# Homo sapiens ATP5J2-PTCD1 – ATP5J2-PTCD1 readthrough

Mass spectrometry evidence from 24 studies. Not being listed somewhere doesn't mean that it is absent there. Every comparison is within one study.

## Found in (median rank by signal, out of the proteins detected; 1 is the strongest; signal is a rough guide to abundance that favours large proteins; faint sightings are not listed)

right atrium; #480 of 5300 (1 study)
left atrium; #490 of 5300 (1 study)
mature monocyte-derived dendritic cells (Homo sapiens with human herpesvirus 1); #520 of 3800 (1 study)
monocyte-derived mature dendritic cells (Homo sapiens with Human alphaherpesvirus 1); #630 of 3900 (1 study)
mature monocyte-derived dendritic cells (Homo sapiens with human herpesvirus 2); #700 of 3800 (1 study)
monocyte-derived mature dendritic cells (Homo sapiens with Human alphaherpesvirus 2); #720 of 3900 (1 study)
meninges; #600 of 2400 (1 study)
monocyte-derived mature dendritic cells; #770 of 3900 (1 study)
mature monocyte-derived dendritic cells; #770 of 3800 (1 study)
RPMI 8226 cells; #590 of 1600 (1 study)
proximal tubular epithelial cells; #1300 of 6400 (1 study)
MEL202 R625G-DEG cells; #1800 of 7900 (1 study)
infrarenal aorta; #1000 of 2300 (1 study)
T-ALL cells; #2100 of 7500 (1 study)
BT-20 cells; #2200 of 8100 (1 study)
JSQ-3 cells; #1500 of 3300 (1 study)
meningioma; #1200 of 2100 (1 study)
breast tumor; #2400 of 6700 (1 study)
kidney tubular epithelial cells; #2800 of 9200 (1 study)
SQ20B cells; #1800 of 3200 (1 study)
iPSC-derived astrocytes (Homo sapiens with JC polyomavirus); #2900 of 7600 (1 study)
acute myeloid leukemia cells; #2200 of 4300 (1 study)
Hs 578T cells; #2600 of 5800 (1 study)
MDA-MB-468 cells; #2900 of 6700 (1 study)
BT-549 cells; #3200 of 7500 (1 study)
SCC61 cells; #2200 of 3300 (1 study)
ARPE-19 cells; #3500 of 8300 (1 study)
osteosarcoma cells; #4000 of 7100 (1 study)
prefrontal cortex; #4500 of 8500 (1 study)
giant cell tumor of bone cells; #4200 of 7000 (1 study)
bone marrow mesenchymal stem cells; #4400 of 7100 (1 study)
LM2 cells; #4900 of 7400 (1 study)
osteoblasts; #5000 of 7100 (1 study)

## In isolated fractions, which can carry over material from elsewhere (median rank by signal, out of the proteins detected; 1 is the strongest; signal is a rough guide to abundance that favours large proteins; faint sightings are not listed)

kidney tubulointerstitium, cellular fraction; #110 of 2000 (1 study)
glomerulus, cellular fraction; #170 of 2300 (1 study)
kidney tubulointerstitium, extracellular matrix-enriched fraction; #350 of 1500 (1 study)
kidney organoids, cellular fraction; #980 of 4100 (1 study)

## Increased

primary B cells isolated from human peripheral blood and cultured; EBV infection (2 days) vs uninfected: 1.8× (n=3)
primary B cells isolated from human peripheral blood and cultured; EBV infection (4 days) vs uninfected: 2× (n=3)
primary B cells isolated from human peripheral blood and cultured; EBV infection (7 days) vs uninfected: 1.7× (n=3)
primary B cells isolated from human peripheral blood and cultured; EBV infection (14 days) vs uninfected: 1.4× (n=3)
primary B cells isolated from human peripheral blood and cultured; EBV infection (28 days) vs uninfected: 1.6× (n=3)
human Ff-I01 iPSCs differentiated into hepatocyte-like cells in 2D culture; day 4 of differentiation vs day 0 iPSCs: 1.4× (n=2)
human Ff-I01 iPSCs differentiated into hepatocyte-like cells in 2D culture; day 7 of differentiation vs day 0 iPSCs: 1.4× (n=3)
human Ff-I01 iPSCs differentiated into hepatocyte-like cells in 2D culture; day 9 of differentiation vs day 0 iPSCs: 1.4× (n=3)
human Ff-I01 iPSCs differentiated into hepatocyte-like cells in 2D culture; day 11 of differentiation vs day 0 iPSCs: 1.8× (n=3); this study has 3 more such comparisons
pancreatic cells differentiated in vitro from human embryonic stem cell line HUES8; day 59 duct-like organoids vs day 13 pancreatic progenitors: 1.4× (n=3)

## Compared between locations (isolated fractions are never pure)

Homo sapiens CD4+ T cells; membrane/organelle fraction vs cytosol, resting cells: 4.9× higher (n=3)